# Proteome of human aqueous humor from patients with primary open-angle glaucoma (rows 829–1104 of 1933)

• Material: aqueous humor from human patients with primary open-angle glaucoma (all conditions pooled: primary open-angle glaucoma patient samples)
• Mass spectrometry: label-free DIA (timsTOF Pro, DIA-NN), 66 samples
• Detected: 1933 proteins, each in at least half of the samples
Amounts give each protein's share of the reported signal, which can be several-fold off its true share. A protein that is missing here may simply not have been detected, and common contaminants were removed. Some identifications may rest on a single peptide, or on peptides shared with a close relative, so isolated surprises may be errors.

rank,gene,name,amount (ppm),seen_in
829,CRYBB1,Beta-crystallin B1,66,64/66
830,IGKV1-39/IGKV1D-39,Immunoglobulin kappa variable 1-39,66,65/66
831,PDGFD,Platelet-derived growth factor D,65,65/66
832,TCN2,Transcobalamin-2,65,65/66
833,TAFA4,Chemokine-like protein TAFA-4,65,63/66
834,ASPH,Aspartyl/asparaginyl beta-hydroxylase,65,64/66
835,ANXA4,Annexin A4,65,53/66
836,PLXDC1,Plexin domain-containing protein 1,65,65/66
837,GSR,"Glutathione reductase, mitochondrial",64,66/66
838,CBLN4,Cerebellin-4,64,64/66
839,WFIKKN2,"WAP, Kazal, immunoglobulin, Kunitz and NTR domain-containing protein 2",64,62/66
840,DLK2,Protein delta homolog 2,64,64/66
841,SAG,S-arrestin,64,63/66
842,LILRB4,Leukocyte immunoglobulin-like receptor subfamily B member 4,64,49/66
843,AMY2A,Pancreatic alpha-amylase,64,66/66
844,ICAM1,Intercellular adhesion molecule 1,64,65/66
845,COL3A1,Collagen alpha-1(III) chain,63,65/66
846,GSTO1,Glutathione S-transferase omega-1,63,65/66
847,MEGF6,Multiple epidermal growth factor-like domains protein 6,63,66/66
848,LECT2,Leukocyte cell-derived chemotaxin-2,63,59/66
849,DNAJC3,DnaJ homolog subfamily C member 3,63,62/66
850,TNFRSF14,Tumor necrosis factor receptor superfamily member 14,62,65/66
851,CGREF1,Cell growth regulator with EF hand domain protein 1,62,65/66
852,GDF10,Growth/differentiation factor 10,61,63/66
853,SEMA6B,Semaphorin-6B,61,63/66
854,MXRA7,Matrix-remodeling-associated protein 7,61,60/66
855,BPNT2,"Golgi-resident adenosine 3',5'-bisphosphate 3'-phosphatase",61,64/66
856,NOTCH2,Neurogenic locus notch homolog protein 2,61,64/66
857,THBS1,Thrombospondin-1,61,66/66
858,PRADC1,Protease-associated domain-containing protein 1,60,65/66
859,ENPP4,Bis(5'-adenosyl)-triphosphatase ENPP4,60,66/66
860,GALNT12,Polypeptide N-acetylgalactosaminyltransferase 12,60,59/66
861,SCUBE2,"Signal peptide, CUB and EGF-like domain-containing protein 2",60,56/66
862,VCL,Vinculin,60,66/66
863,GLOD4,Glyoxalase domain-containing protein 4,60,63/66
864,GFRA2,GDNF family receptor alpha-2,60,64/66
865,LEFTY2,Left-right determination factor 2,59,62/66
866,GLB1L,Beta-galactosidase-1-like protein,59,66/66
867,NPTXR,Neuronal pentraxin receptor,59,66/66
868,CALU,Calumenin,59,65/66
869,PEPD,Xaa-Pro dipeptidase,58,65/66
870,SELENOM,Selenoprotein M,58,61/66
871,CD99L2,CD99 antigen-like protein 2,58,64/66
872,SORL1,Sortilin-related receptor,58,66/66
873,DPT,Dermatopontin,58,57/66
874,PTK7,Inactive tyrosine-protein kinase 7,57,65/66
875,FZD8,Frizzled-8,57,65/66
876,SPON2,Spondin-2,57,65/66
877,MAN2A2,Alpha-mannosidase 2x,57,64/66
878,EEF1A2,Elongation factor 1-alpha 2,57,66/66
879,PILRA,Paired immunoglobulin-like type 2 receptor alpha,57,60/66
880,IGHV3-73,Immunoglobulin heavy variable 3-73,57,62/66
881,H3C1,Histone H3.1,56,63/66
882,AKAP9,A-kinase anchor protein 9,56,43/66
883,ACYP1,Acylphosphatase-1,56,66/66
884,FABP3,"Fatty acid-binding protein, heart",56,65/66
885,MDGA2,MAM domain-containing glycosylphosphatidylinositol anchor protein 2,56,65/66
886,PXDN,Peroxidasin homolog,56,64/66
887,NTNG2,Netrin-G2,56,66/66
888,SEMA6D,Semaphorin-6D,56,65/66
889,CILP,Cartilage intermediate layer protein 1,56,66/66
890,MERTK,Tyrosine-protein kinase Mer,55,65/66
891,PSMA7,Proteasome subunit alpha type-7,55,63/66
892,MAMDC2,MAM domain-containing protein 2,55,61/66
893,TNFSF13,Tumor necrosis factor ligand superfamily member 13,55,65/66
894,ADH5,Alcohol dehydrogenase class-3,55,66/66
895,CCL2,C-C motif chemokine 2,54,64/66
896,LCAT,Phosphatidylcholine-sterol acyltransferase,54,65/66
897,HLA-C,"HLA class I histocompatibility antigen, C alpha chain",54,63/66
898,PGM1,Phosphoglucomutase-1,54,63/66
899,PCDHAC2,Protocadherin alpha-C2,54,64/66
900,B3GNT2,"N-acetyllactosaminide beta-1,3-N-acetylglucosaminyltransferase 2",54,64/66
901,QDPR,Dihydropteridine reductase,54,63/66
902,PTMA,Prothymosin alpha,54,59/66
903,HSP90AA1,Heat shock protein HSP 90-alpha,54,66/66
904,ROBO1,Roundabout homolog 1,54,65/66
905,SHISA6,Protein shisa-6,54,56/66
906,CLIC1,Chloride intracellular channel protein 1,53,64/66
907,IGKV1-8,Immunoglobulin kappa variable 1-8,53,65/66
908,RNF123,E3 ubiquitin-protein ligase RNF123,53,43/66
909,LINGO1,Leucine-rich repeat and immunoglobulin-like domain-containing nogo receptor-interacting protein 1,53,65/66
910,DIPK1C,Divergent protein kinase domain 1C,53,62/66
911,HPR,Haptoglobin-related protein,53,61/66
912,ENPP5,Ectonucleotide pyrophosphatase/phosphodiesterase family member 5,53,65/66
913,NLGN2,Neuroligin-2,53,64/66
914,PCYOX1,Prenylcysteine oxidase 1,53,66/66
915,HMCN1,Hemicentin-1,52,65/66
916,IGKV1D-16,Immunoglobulin kappa variable 1D-16,52,61/66
917,NLGN1,Neuroligin-1,52,62/66
918,EPHA5,Ephrin type-A receptor 5,52,61/66
919,DISP3,Protein dispatched homolog 3,52,40/66
920,MANEA,"Glycoprotein endo-alpha-1,2-mannosidase",52,66/66
921,NCAM2,Neural cell adhesion molecule 2,52,66/66
922,EFNB1,Ephrin-B1,52,64/66
923,ADIPOQ,Adiponectin,52,65/66
924,SGCE,Epsilon-sarcoglycan,51,63/66
925,C1QL2,Complement C1q-like protein 2,51,63/66
926,SRGN,Serglycin,51,46/66
927,BSG,Basigin,51,65/66
928,GLUL,Glutamine synthetase,51,65/66
929,CD74,HLA class II histocompatibility antigen gamma chain,51,61/66
930,STX7,Syntaxin-7,51,57/66
931,FTH1,Ferritin heavy chain,51,65/66
932,CAPG,Macrophage-capping protein,51,65/66
933,MAN2B1,Lysosomal alpha-mannosidase,50,65/66
934,ANGPTL1,Angiopoietin-related protein 1,50,65/66
935,TMEM132C,Transmembrane protein 132C,50,65/66
936,PTPRM,Receptor-type tyrosine-protein phosphatase mu,50,65/66
937,ANPEP,Aminopeptidase N,50,55/66
938,LAMA5,Laminin subunit alpha-5,50,64/66
939,TXNDC5,Thioredoxin domain-containing protein 5,49,64/66
940,ARHGDIA,Rho GDP-dissociation inhibitor 1,49,65/66
941,IGKV1D-13/IGKV1-13,Immunoglobulin kappa variable 1D-13,49,50/66
942,TAGLN2,Transgelin-2,49,65/66
943,CD109,CD109 antigen,49,65/66
944,CHST10,Carbohydrate sulfotransferase 10,49,61/66
945,YWHAB,14-3-3 protein beta/alpha,49,64/66
946,IGFBPL1,Insulin-like growth factor-binding protein-like 1,49,64/66
947,GALM,Galactose mutarotase,49,64/66
948,FOLR2,Folate receptor beta,49,64/66
949,MGAT5,"Alpha-1,6-mannosylglycoprotein 6-beta-N-acetylglucosaminyltransferase A",49,65/66
950,EIF4A1,Eukaryotic initiation factor 4A-I,49,64/66
951,COLEC10,Collectin-10,48,56/66
952,ADAMTSL2,ADAMTS-like protein 2,48,63/66
953,H2BC14,Histone H2B type 1-M,48,51/66
954,VMO1,Vitelline membrane outer layer protein 1 homolog,48,60/66
955,CRABP1,Cellular retinoic acid-binding protein 1,48,60/66
956,ACP5,Tartrate-resistant acid phosphatase type 5,48,60/66
957,MAN1B1,"Endoplasmic reticulum mannosyl-oligosaccharide 1,2-alpha-mannosidase",47,62/66
958,BLVRB,Flavin reductase (NADPH),47,65/66
959,SMPD1,Sphingomyelin phosphodiesterase,47,63/66
960,CRHBP,Corticotropin-releasing factor-binding protein,47,64/66
961,RTN4RL2,Reticulon-4 receptor-like 2,47,65/66
962,SELENOF,Selenoprotein F,47,62/66
963,PTPRJ,Receptor-type tyrosine-protein phosphatase eta,46,66/66
964,PDIA4,Protein disulfide-isomerase A4,46,65/66
965,FSCN1,Fascin,46,64/66
966,OSMR,Oncostatin-M-specific receptor subunit beta,46,65/66
967,FABP6,Gastrotropin,46,52/66
968,AHCY,Adenosylhomocysteinase,46,65/66
969,CNTNAP4,Contactin-associated protein-like 4,46,65/66
970,PCDH15,Protocadherin-15,46,65/66
971,UNC5C,Netrin receptor UNC5C,46,64/66
972,DKK2,Dickkopf-related protein 2,46,58/66
973,MFGE8,Lactadherin,46,64/66
974,PDGFRB,Platelet-derived growth factor receptor beta,45,65/66
975,CPXM2,Inactive carboxypeptidase-like protein X2,45,64/66
976,IGF2R,Cation-independent mannose-6-phosphate receptor,45,65/66
977,TMSB10,Thymosin beta-10,45,50/66
978,NETO1,Neuropilin and tolloid-like protein 1,45,65/66
979,VLDLR,Very low-density lipoprotein receptor,45,65/66
980,SSC5D,Soluble scavenger receptor cysteine-rich domain-containing protein SSC5D,45,65/66
981,GANAB,Neutral alpha-glucosidase AB,45,66/66
982,PSMA4,Proteasome subunit alpha type-4,45,64/66
983,MDH2,"Malate dehydrogenase, mitochondrial",45,63/66
984,CRYGD,Gamma-crystallin D,45,50/66
985,TSKU,Tsukushi,45,64/66
986,COL5A1,Collagen alpha-1(V) chain,44,65/66
987,TAGLN,Transgelin,44,65/66
988,PSMB1,Proteasome subunit beta type-1,44,64/66
989,EPHA4,Ephrin type-A receptor 4,44,65/66
990,GLA,Alpha-galactosidase A,44,65/66
991,CPN1,Carboxypeptidase N catalytic chain,44,61/66
992,MXRA8,Matrix remodeling-associated protein 8,44,64/66
993,EFNA1,Ephrin-A1,44,63/66
994,PBXIP1,Pre-B-cell leukemia transcription factor-interacting protein 1,44,62/66
995,CD46,Membrane cofactor protein,44,63/66
996,ATF6B,Cyclic AMP-dependent transcription factor ATF-6 beta,44,63/66
997,CHST9,Carbohydrate sulfotransferase 9,44,58/66
998,ATP1B2,Sodium/potassium-transporting ATPase subunit beta-2,44,65/66
999,RCN2,Reticulocalbin-2,44,64/66
1000,PRSS23,Serine protease 23,44,62/66
1001,SEMA3E,Semaphorin-3E,43,65/66
1002,NCSTN,Nicastrin,43,65/66
1003,AMY2B,Alpha-amylase 2B,43,64/66
1004,ST6GALNAC5,"Alpha-N-acetylgalactosaminide alpha-2,6-sialyltransferase 5",43,64/66
1005,HPRT1,Hypoxanthine-guanine phosphoribosyltransferase,43,66/66
1006,NPEPPS,Puromycin-sensitive aminopeptidase,43,66/66
1007,PCMT1,Protein-L-isoaspartate(D-aspartate) O-methyltransferase,43,62/66
1008,IGLV1-40,Immunoglobulin lambda variable 1-40,43,43/66
1009,TNC,Tenascin,43,65/66
1010,CDH12,Cadherin-12,42,64/66
1011,ADAMTSL4,ADAMTS-like protein 4,42,64/66
1012,MYH7,Myosin-7,42,58/66
1013,MEGF11,Multiple epidermal growth factor-like domains protein 11,42,64/66
1014,DDAH1,"N(G),N(G)-dimethylarginine dimethylaminohydrolase 1",42,66/66
1015,PSMB6,Proteasome subunit beta type-6,42,62/66
1016,DLST,"Dihydrolipoyllysine-residue succinyltransferase component of 2-oxoglutarate dehydrogenase complex, mitochondrial",42,57/66
1017,GDF11,Growth/differentiation factor 11,42,64/66
1018,PTPRN2,Receptor-type tyrosine-protein phosphatase N2,42,61/66
1019,FBLN7,Fibulin-7,42,65/66
1020,SEMA5A,Semaphorin-5A,42,65/66
1021,C1QTNF1,Complement C1q tumor necrosis factor-related protein 1,42,53/66
1022,CNTNAP3,Contactin-associated protein-like 3,41,61/66
1023,FAH,Fumarylacetoacetase,41,65/66
1024,LYPD2,Ly6/PLAUR domain-containing protein 2,41,48/66
1025,DGCR2,Integral membrane protein DGCR2/IDD,41,66/66
1026,BMP7,Bone morphogenetic protein 7,41,62/66
1027,IGKV1-37/IGKV1D-37,Probable non-functional immunoglobulinn kappa variable 1-37,41,59/66
1028,ARHGDIB,Rho GDP-dissociation inhibitor 2,41,64/66
1029,IGLC2,Immunoglobulin lambda constant 2,41,62/66
1030,CD200,OX-2 membrane glycoprotein,41,45/66
1031,KDR,Vascular endothelial growth factor receptor 2,41,65/66
1032,GLB1,Beta-galactosidase,41,65/66
1033,FAM20C,Extracellular serine/threonine protein kinase FAM20C,41,64/66
1034,COX16,"Cytochrome c oxidase assembly protein COX16 homolog, mitochondrial",41,61/66
1035,POF1B,Protein POF1B,41,65/66
1036,OLFML2A,Olfactomedin-like protein 2A,41,59/66
1037,IFNAR1,Interferon alpha/beta receptor 1,41,62/66
1038,UBE2V2,Ubiquitin-conjugating enzyme E2 variant 2,40,57/66
1039,HYAL1,Hyaluronidase-1,40,60/66
1040,CTSC,Dipeptidyl peptidase 1,40,65/66
1041,RTN4R,Reticulon-4 receptor,40,65/66
1042,HBG2,Hemoglobin subunit gamma-2,40,64/66
1043,ADAMTS3,A disintegrin and metalloproteinase with thrombospondin motifs 3,40,62/66
1044,RAD23B,UV excision repair protein RAD23 homolog B,40,57/66
1045,ERAP2,Endoplasmic reticulum aminopeptidase 2,40,53/66
1046,TNFRSF12A,Tumor necrosis factor receptor superfamily member 12A,39,53/66
1047,NRXN1,Neurexin-1,39,65/66
1048,PROZ,Vitamin K-dependent protein Z,39,62/66
1049,VAMP2,Vesicle-associated membrane protein 2,39,46/66
1050,ETFB,Electron transfer flavoprotein subunit beta,39,65/66
1051,MIA3,Transport and Golgi organization protein 1 homolog,39,65/66
1052,SFN,14-3-3 protein sigma,39,61/66
1053,SLITRK2,SLIT and NTRK-like protein 2,39,61/66
1054,PCSK5,Proprotein convertase subtilisin/kexin type 5,39,65/66
1055,MTPN,Myotrophin,39,61/66
1056,RTN4RL1,Reticulon-4 receptor-like 1,39,65/66
1057,KREMEN1,Kremen protein 1,38,65/66
1058,PSMA1,Proteasome subunit alpha type-1,38,63/66
1059,OSCAR,Osteoclast-associated immunoglobulin-like receptor,38,63/66
1060,GPHB5,Glycoprotein hormone beta-5,38,49/66
1061,PCDH1,Protocadherin-1,38,64/66
1062,SUSD5,Sushi domain-containing protein 5,38,64/66
1063,PGD,"6-phosphogluconate dehydrogenase, decarboxylating",38,64/66
1064,MGARP,Protein MGARP,38,56/66
1065,VWC2L,von Willebrand factor C domain-containing protein 2-like,38,60/66
1066,PENK,Proenkephalin-A,38,56/66
1067,B3GAT3,Galactosylgalactosylxylosylprotein 3-beta-glucuronosyltransferase 3,38,64/66
1068,NIPAL3,NIPA-like protein 3,38,61/66
1069,LRP11,Low-density lipoprotein receptor-related protein 11,37,61/66
1070,UCHL1,Ubiquitin carboxyl-terminal hydrolase isozyme L1,37,65/66
1071,MATN2,Matrilin-2,37,63/66
1072,HS6ST1,Heparan-sulfate 6-O-sulfotransferase 1,37,59/66
1073,FREM1,FRAS1-related extracellular matrix protein 1,37,54/66
1074,LANCL1,Glutathione S-transferase LANCL1,37,49/66
1075,YWHAG,14-3-3 protein gamma,37,59/66
1076,LDLR,Low-density lipoprotein receptor,37,64/66
1077,ROBO4,Roundabout homolog 4,37,65/66
1078,MSMP,Prostate-associated microseminoprotein,37,62/66
1079,HEBP2,Heme-binding protein 2,37,66/66
1080,S100A13,Protein S100-A13,37,52/66
1081,ACYP2,Acylphosphatase-2,36,62/66
1082,SDC1,Syndecan-1,36,54/66
1083,UBE2D2,Ubiquitin-conjugating enzyme E2 D2,36,62/66
1084,HLA-DRA,"HLA class II histocompatibility antigen, DR alpha chain",36,63/66
1085,NPDC1,Neural proliferation differentiation and control protein 1,36,53/66
1086,GNGT1,Guanine nucleotide-binding protein G(T) subunit gamma-T1,36,61/66
1087,EXT2,Exostosin-2,36,56/66
1088,FUT11,GDP-fucose protein O-fucosyltransferase 4,36,61/66
1089,ULBP2,UL16-binding protein 2,36,62/66
1090,ENTPD6,Ectonucleoside triphosphate diphosphohydrolase 6,36,61/66
1091,SERPINB6,Serpin B6,36,65/66
1092,CPB1,Carboxypeptidase B,35,64/66
1093,ME1,NADP-dependent malic enzyme,35,65/66
1094,RCVRN,Recoverin,35,64/66
1095,ADGRL3,Adhesion G protein-coupled receptor L3,35,65/66
1096,TNFSF12,Tumor necrosis factor ligand superfamily member 12,35,62/66
1097,MARCKS,Myristoylated alanine-rich C-kinase substrate,35,65/66
1098,EEF2,Elongation factor 2,35,66/66
1099,TMEM59L,Transmembrane protein 59-like,35,57/66
1100,ARSG,Arylsulfatase G,35,65/66
1101,CHST14,Carbohydrate sulfotransferase 14,35,62/66
1102,LY6D,Lymphocyte antigen 6D,35,52/66
1103,EEF1A1/EEF1A1P5,Elongation factor 1-alpha 1,35,57/66
1104,TPM1,Tropomyosin alpha-1 chain,35,64/66